**CG11007 (Thioredoxin-related transmembrane protein 2 homolog) in Drosophila melanogaster**

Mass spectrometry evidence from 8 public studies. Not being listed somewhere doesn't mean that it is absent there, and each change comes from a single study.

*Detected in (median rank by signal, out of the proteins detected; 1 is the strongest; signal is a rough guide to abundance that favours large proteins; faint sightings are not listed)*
* testis  rank 2200 of 5700 (1 study)
* head  rank 3000 of 5800 (2 studies, 2600 to 3400)
* prepupa  rank 3700 of 6900 (1 study)
* S2R+ cells  rank 3000 of 4200 (1 study)

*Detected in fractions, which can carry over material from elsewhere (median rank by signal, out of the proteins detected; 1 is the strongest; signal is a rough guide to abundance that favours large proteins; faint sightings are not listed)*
* L2-4 cells, final pellet  rank 940 of 3300 (1 study)
* S2 cells, lipid droplets  rank 1100 of 4100 (1 study)

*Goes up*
* P. entomophila infection (16 h) vs uninfected, in dissected guts of adult female Drosophila melanogaster: 2.2× (n=5)